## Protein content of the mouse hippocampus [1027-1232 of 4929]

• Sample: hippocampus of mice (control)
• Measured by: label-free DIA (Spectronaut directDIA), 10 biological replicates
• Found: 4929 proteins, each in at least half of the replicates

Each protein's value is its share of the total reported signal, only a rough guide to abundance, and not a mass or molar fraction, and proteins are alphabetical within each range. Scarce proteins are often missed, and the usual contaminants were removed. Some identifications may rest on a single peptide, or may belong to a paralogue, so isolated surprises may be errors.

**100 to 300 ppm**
gene,accession,description
Aamdc,Q8R0P4,Mth938 domain-containing protein
Acly,Q91V92,ATP-citrate synthase
Acsbg1,Q99PU5,Long-chain-fatty-acid--CoA ligase ACSBG1
Actn4,P57780,Alpha-actinin-4
Actr3b,Q641P0,Actin-related protein 3B
Adcyap1r1,P70205,Pituitary adenylate cyclase-activating polypeptide type I receptor
Ahcyl1,Q80SW1,S-adenosylhomocysteine hydrolase-like protein 1
Alcam,Q61490,CD166 antigen
Aldh1a3,Q9JHW9,Retinaldehyde dehydrogenase 3
Anxa11,P97384,Annexin A11
Ap2s1,P62743,AP-2 complex subunit sigma
Apex1,P28352,DNA repair nuclease/redox regulator APEX1
Arhgap1,Q5FWK3,Rho GTPase-activating protein 1
Armc10,Q9D0L7,Armadillo repeat-containing protein 10
Atg3,Q9CPX6,Ubiquitin-like-conjugating enzyme ATG3
Atp5me,Q06185,"ATP synthase F(0) complex subunit e, mitochondrial"
Atp8a1,P70704,Phospholipid-transporting ATPase IA
Bphl,Q8R164,Serine hydrolase BPHL
C1qb,P14106,Complement C1q subcomponent subunit B
Cacna2d1,O08532,Voltage-dependent calcium channel subunit alpha-2/delta-1
Cadps,Q80TJ1,Calcium-dependent secretion activator 1
Calb1,P12658,Calbindin
Calb2,Q08331,Calretinin
Camk1d,Q8BW96,Calcium/calmodulin-dependent protein kinase type 1D
Capza1,P47753,F-actin-capping protein subunit alpha-1
Caskin1,Q6P9K8,Caskin-1
Cbr3,Q8K354,Carbonyl reductase [NADPH] 3
Ccny,Q8BGU5,Cyclin-Y
Cd82,P40237,CD82 antigen
Cdh2,P15116,Cadherin-2
Cds2,Q99L43,Phosphatidate cytidylyltransferase 2
Celf4,Q7TSY6,CUGBP Elav-like family member 4
Cept1,Q8BGS7,Choline/ethanolaminephosphotransferase 1
Chchd6,Q91VN4,MICOS complex subunit Mic25
Chmp2a,Q9DB34,Charged multivesicular body protein 2a
Chmp4b,Q9D8B3,Charged multivesicular body protein 4b
Clybl,Q8R4N0,"Citramalyl-CoA lyase, mitochondrial"
Coa3,Q9D2R6,"Cytochrome c oxidase assembly factor 3 homolog, mitochondrial"
Cops2,P61202,COP9 signalosome complex subunit 2
Cops4,O88544,COP9 signalosome complex subunit 4
Crtc1,Q68ED7,CREB-regulated transcription coactivator 1
Csnk2a1,Q60737,Casein kinase II subunit alpha
Cyb5b,Q9CQX2,Cytochrome b5 type B
Cyfip2,Q5SQX6,Cytoplasmic FMR1-interacting protein 2
Dars1,Q922B2,"Aspartate--tRNA ligase, cytoplasmic"
Dclk1,Q9JLM8,Serine/threonine-protein kinase DCLK1
Dctn4,Q8CBY8,Dynactin subunit 4
Ddost,O54734,Dolichyl-diphosphooligosaccharide--protein glycosyltransferase 48 kDa subunit
Ddx1,Q91VR5,ATP-dependent RNA helicase DDX1
Ddx17,Q501J6,Probable ATP-dependent RNA helicase DDX17
Diras2,Q5PR73,GTP-binding protein Di-Ras2
Dnm3,Q8BZ98,Dynamin-3
Dusp3,Q9D7X3,Dual specificity protein phosphatase 3
Echdc1,Q9D9V3,Ethylmalonyl-CoA decarboxylase
Eif2s1,Q6ZWX6,Eukaryotic translation initiation factor 2 subunit 1
Eif4a2,P10630,Eukaryotic initiation factor 4A-II
Eif4e,P63073,Eukaryotic translation initiation factor 4E
Elmo2,Q8BHL5,Engulfment and cell motility protein 2
Endod1,Q8C522,Endonuclease domain-containing 1 protein
Eno3,P21550,Beta-enolase
Erc2,Q6PH08,ERC protein 2
Exog,Q8C163,"Nuclease EXOG, mitochondrial"
Fabp7,P51880,"Fatty acid-binding protein, brain"
Fahd2a,Q3TC72,"Oxaloacetate tautomerase Fahd2a, mitochondrial"
Fam98b,Q80VD1,Protein FAM98B
Farsb,Q9WUA2,Phenylalanine--tRNA ligase beta subunit
Fscn1,Q61553,Fascin
Gabarapl1,Q8R3R8,Gamma-aminobutyric acid receptor-associated protein-like 1
Gabrg2,P22723,Gamma-aminobutyric acid receptor subunit gamma-2
Gars1,Q9CZD3,Glycine--tRNA ligase
Gatd1,Q8BFQ8,Glutamine amidotransferase-like class 1 domain-containing protein 1
Gcsh,Q91WK5,"Glycine cleavage system H protein, mitochondrial"
Gja1,P23242,Gap junction alpha-1 protein
Glrx,Q9QUH0,Glutaredoxin-1
Gmppb,Q8BTZ7,Mannose-1-phosphate guanylyltransferase catalytic subunit beta
Gpc1,Q9QZF2,Glypican-1
Gpr158,Q8C419,Metabotropic glycine receptor
Gps1,Q99LD4,COP9 signalosome complex subunit 1
Grcc10,O35127,Protein C10
Gspt1,Q8R050,Eukaryotic peptide chain release factor GTP-binding subunit ERF3A
Gstm1,P10649,Glutathione S-transferase Mu 1
Guk1,Q64520,Guanylate kinase
Hnmt,Q91VF2,Histamine N-methyltransferase
Homer2,Q9QWW1,Homer protein homolog 2
Hp1bp3,Q3TEA8,Heterochromatin protein 1-binding protein 3
Hyou1,Q9JKR6,Hypoxia up-regulated protein 1
Inpp1,P49442,Inositol polyphosphate 1-phosphatase
Iqsec1,Q8R0S2,IQ motif and SEC7 domain-containing protein 1
Isca2,Q9DCB8,"Iron-sulfur cluster assembly 2 homolog, mitochondrial"
Ist1,Q9CX00,IST1 homolog
Kcnip4,Q6PHZ8,Kv channel-interacting protein 4
Khdrbs3,Q9R226,"KH domain-containing, RNA-binding, signal transduction-associated protein 3"
Kif21a,Q9QXL2,Kinesin-like protein KIF21A
Kif2a,P28740,Kinesin-like protein KIF2A
Klc1,O88447,Kinesin light chain 1
Kras,P32883,GTPase KRas
L1cam,P11627,Neural cell adhesion molecule L1
Lamtor5,Q9D1L9,Ragulator complex protein LAMTOR5
Lgals1,P16045,Galectin-1
Lin7b,O88951,Protein lin-7 homolog B
Lingo1,Q9D1T0,Leucine-rich repeat and immunoglobulin-like domain-containing nogo receptor-interacting protein 1
Lmnb1,P14733,Lamin-B1
Lmnb2,P21619,Lamin-B2
Lonp1,Q8CGK3,"Lon protease homolog, mitochondrial"
Ly6h,Q9WUC3,Lymphocyte antigen 6H
Lyrm4,Q8K215,LYR motif-containing protein 4
Lysmd1,Q9D0E3,LysM and putative peptidoglycan-binding domain-containing protein 1
Macrod1,Q922B1,ADP-ribose glycohydrolase MACROD1
Maob,Q8BW75,Amine oxidase [flavin-containing] B
Map1lc3b,Q9CQV6,Microtubule-associated protein 1 light chain 3 beta
Map2k4,P47809,Dual specificity mitogen-activated protein kinase kinase 4
Mapt,P10637,Microtubule-associated protein tau
Mat2a,Q3THS6,S-adenosylmethionine synthase isoform type-2
Mat2b,Q99LB6,Methionine adenosyltransferase 2 subunit beta
Me1,P06801,NADP-dependent malic enzyme
Mfn1,Q811U4,Mitofusin-1
Mgll,O35678,Monoglyceride lipase
Mtfr1l,Q9CWE0,Mitochondrial fission regulator 1-like
Myo5a,Q99104,Unconventional myosin-Va
Nap1l4,Q78ZA7,Nucleosome assembly protein 1-like 4
Ncam2,O35136,Neural cell adhesion molecule 2
Nckap1,P28660,Nck-associated protein 1
Ndufab1,Q9CR21,"Acyl carrier protein, mitochondrial"
Ndufs8,Q8K3J1,"NADH dehydrogenase [ubiquinone] iron-sulfur protein 8, mitochondrial"
Nherf1,P70441,Na(+)/H(+) exchange regulatory cofactor NHE-RF1
Nipsnap3b,Q9CQE1,Protein NipSnap homolog 3B
Nmt1,O70310,Glycylpeptide N-tetradecanoyltransferase 1
Oat,P29758,"Ornithine aminotransferase, mitochondrial"
Pa2g4,P50580,Proliferation-associated protein 2G4
Pacsin2,Q9WVE8,Protein kinase C and casein kinase substrate in neurons protein 2
Paip1,Q8VE62,Polyadenylate-binding protein-interacting protein 1
Pakap,O54931,PALM2-AKAP2 fusion protein
Pals2,Q9JLB0,Protein PALS2
Pcdhga4,Q91XY4,Protocadherin gamma-A4
Pck2,Q8BH04,"Phosphoenolpyruvate carboxykinase [GTP], mitochondrial"
Pdcd10,Q8VE70,Programmed cell death protein 10
Pgls,Q9CQ60,6-phosphogluconolactonase
Pip5k1c,O70161,Phosphatidylinositol 4-phosphate 5-kinase type-1 gamma
Plec,Q9QXS1,Plectin
Plppr4,Q7TME0,Phospholipid phosphatase-related protein type 4
Pmm1,O35621,Phosphomannomutase 1
Ppa2,Q91VM9,"Inorganic pyrophosphatase 2, mitochondrial"
Ppfia3,P60469,Liprin-alpha-3
Ppil1,Q9D0W5,Peptidyl-prolyl cis-trans isomerase-like 1
Ppm1a,P49443,Protein phosphatase 1A
Ppm1h,Q3UYC0,Protein phosphatase 1H
Ppp1r1a,Q9ERT9,Protein phosphatase 1 regulatory subunit 1A
Ppp1r1b,Q60829,Protein phosphatase 1 regulatory subunit 1B
Preb,Q9WUQ2,Guanine nucleotide-exchange factor SEC12
Prkce,P16054,Protein kinase C epsilon type
Psma6,Q9QUM9,Proteasome subunit alpha type-6
Psmb3,Q9R1P1,Proteasome subunit beta type-3
Psmd8,Q9CX56,26S proteasome non-ATPase regulatory subunit 8
Ptk2b,Q9QVP9,Protein-tyrosine kinase 2-beta
Ptma,P26350,Prothymosin alpha
Pycr3,Q9DCC4,Pyrroline-5-carboxylate reductase 3
Rab21,P35282,Ras-related protein Rab-21
Rab23,P35288,Ras-related protein Rab-23
Rab5a,Q9CQD1,Ras-related protein Rab-5A
Rock2,P70336,Rho-associated protein kinase 2
Rpl11,Q9CXW4,Large ribosomal subunit protein uL5
Rpl18a,P62717,Large ribosomal subunit protein eL20
Rpl32,P62911,Large ribosomal subunit protein eL32
Rpn1,Q91YQ5,Dolichyl-diphosphooligosaccharide--protein glycosyltransferase subunit 1
Rps27l,Q6ZWY3,Small ribosomal subunit protein eS27-like
RTRAF,Q9CQE8,"RNA transcription, translation and transport factor protein"
S1pr1,O08530,Sphingosine 1-phosphate receptor 1
Samm50,Q8BGH2,Sorting and assembly machinery component 50 homolog
Sap18,O55128,Histone deacetylase complex subunit SAP18
Scg5,P12961,Neuroendocrine protein 7B2
Septin2,P42208,Septin-2
Septin6,Q9R1T4,Septin-6
Septin8,Q8CHH9,Septin-8
Sh3bgrl2,Q8BG73,SH3 domain-binding glutamic acid-rich-like protein 2
Sh3gl1,Q62419,Endophilin-A2
Slc24a4,Q8CGQ8,Sodium/potassium/calcium exchanger 4
Slc25a1,Q8JZU2,"Tricarboxylate transport protein, mitochondrial"
Slc2a1,P17809,"Solute carrier family 2, facilitated glucose transporter member 1"
Slc44a2,Q8BY89,Choline transporter-like protein 2
Slc4a4,O88343,Electrogenic sodium bicarbonate cotransporter 1
Sncg,Q9Z0F7,Gamma-synuclein
Snx12,O70493,Sorting nexin-12
Snx5,Q9D8U8,Sorting nexin-5
Srm,Q64674,Spermidine synthase
Srsf1,Q6PDM2,Serine/arginine-rich splicing factor 1
Srsf7,Q8BL97,Serine/arginine-rich splicing factor 7
Strn4,P58404,Striatin-4
Stx7,O70439,Syntaxin-7
Sugt1,Q9CX34,Protein SGT1 homolog
Tbc1d24,Q3UUG6,TBC1 domain family member 24
Tbcb,Q9D1E6,Tubulin-folding cofactor B
Tf,Q921I1,Serotransferrin
Tial1,P70318,Nucleolysin TIAR
Timm50,Q9D880,Mitochondrial import inner membrane translocase subunit TIM50
Tmed9,Q99KF1,Transmembrane emp24 domain-containing protein 9
Tmem65,Q4VAE3,Transmembrane protein 65
Trim2,Q9ESN6,Tripartite motif-containing protein 2
Ttn,A2ASS6,Titin
Ttr,P07309,Transthyretin
Tuba8,Q9JJZ2,Tubulin alpha-8 chain
Ubxn1,Q922Y1,UBX domain-containing protein 1
Ugp2,Q91ZJ5,UTP--glucose-1-phosphate uridylyltransferase
Vat1,Q62465,Synaptic vesicle membrane protein VAT-1 homolog
Vcl,Q64727,Vinculin
Wars1,P32921,"Tryptophan--tRNA ligase, cytoplasmic"
Wdr37,Q8CBE3,WD repeat-containing protein 37